Sus scrofa A0A8D1N9D4 – Alpha-1-B glycoprotein

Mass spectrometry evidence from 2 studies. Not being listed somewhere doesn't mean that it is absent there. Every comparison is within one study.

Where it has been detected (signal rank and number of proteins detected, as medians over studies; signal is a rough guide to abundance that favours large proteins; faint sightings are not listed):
small intestine submucosa | no. 130 of 1300 (1 study)
vocal fold | no. 150 of 1600 (1 study)
heart | no. 570 of 1400 (1 study)